Title: Chemerin-like receptor 1 (Cmklr1), Mus musculus

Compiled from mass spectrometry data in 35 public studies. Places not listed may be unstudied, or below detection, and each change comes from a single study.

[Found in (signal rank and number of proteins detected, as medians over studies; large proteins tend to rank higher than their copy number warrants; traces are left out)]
- epididymal white adipose tissue [#1700 of 6700 (2 studies, 67 to 3300)]
- visceral adipose tissue [#2300 of 8700 (1 study)]
- subcutaneous adipose tissue [#2200 of 6200 (2 studies, 2100 to 2300)]
- superior mesenteric artery [#1400 of 2400 (1 study)]
- subcutaneous white adipose tissue [#2500 of 6100 (3 studies, 2200 to 3700)]
- gonadal adipose tissue [#2800 of 6400 (1 study)]
- spinal cord macrophages [#3300 of 8400 (1 study)]
- lung [#3000 of 6600 (11 studies, middle half 2400 to 3500)]
- microglia [#3300 of 7000 (5 studies, 2500 to 5600)]
- aorta [#2800 of 4800 (1 study)]
- CD8+ T cells [#3700 of 7700 (1 study)]
- cultured microglia [#3600 of 7000 (1 study)]
- sciatic nerve [#4000 of 6800 (2 studies, 3500 to 4400)]
- spleen [#4500 of 8100 (3 studies, 4400 to 5300)]
- adipose tissue [#4200 of 6500 (1 study)]
- gonadal white adipocytes [#5100 of 7600 (1 study)]
- brown adipose tissue [#5300 of 7900 (1 study)]
- thoracic aorta [#5500 of 7900 (1 study)]

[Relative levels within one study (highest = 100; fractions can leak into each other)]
- lung 100
- microglia 100, cultured microglia 76, BV-2 cells 5
- lung 100, subcutaneous white adipose tissue 79, gonadal adipose tissue 77, spleen 42
- sciatic nerve 100, paw skin 39, dorsal root ganglion 19

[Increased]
- membrane fraction of bone marrow cells from INR leukemic mice co-cultured with bone marrow endothelial cells; Compound 27 Elovl1 inhibitor (7 days) vs vehicle: 3.4× (n=3)
- bone marrow-derived macrophages differentiated in vitro with M-CSF from C57BL/6J mice; LPS (10 ng/ml, 24 h) vs untreated: 1.6× (n=4)
- mouse embryonic fibroblasts and early iPSC colonies during reprogramming with Yamanaka factors; day 3 vs day 0 of reprogramming, CYLD-deficient: quantified only in KO day 3 (n=3)
- sciatic nerve of C57BL/6J mice; 14-week-old vs 4-week-old females: 1.5× (n=3)
- spleen of C57BL/6J mice; 4 weeks vs 1 week of age: 3.8× (n=10)

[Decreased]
- membrane fraction of bone marrow cells from INR leukemic mice cultured ex vivo; methyl beta-cyclodextrin (24 h) vs vehicle: 1.7× (n=3)
- subcutaneous white adipose tissue of adult male C57BL/6 mice; high-fat diet in low responders vs control diet: 1.6× (n=5)
- subcutaneous white adipose tissue of male C57BL/6J mice; cold (5 °C) vs thermoneutral (30 °C), 3 weeks: 2.1× (n=5)
- superior mesenteric artery of 14-week-old mice; smooth muscle-specific LRP1 knockout vs wild type: quantified only in wild type (n=4)
- visceral white adipose tissue of adult male C57BL/6 mice; high-fat diet vs control diet: 2.8× (n=6)

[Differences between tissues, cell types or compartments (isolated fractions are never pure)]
- Mus musculus; lung vs kidney: quantified only in lung (n=3)
- Mus musculus nuclear extract; lung vs liver, ZT7: quantified only in Lung ZT7 (n=3)

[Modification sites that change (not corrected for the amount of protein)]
- S350 phosphorylation (P97468): ULK1/ULK2 double knockout mouse embryonic fibroblasts; HBSS starvation (1 h) vs fed DMEM, in ULK1-re-expressing cells: 2.1× lower (n=5)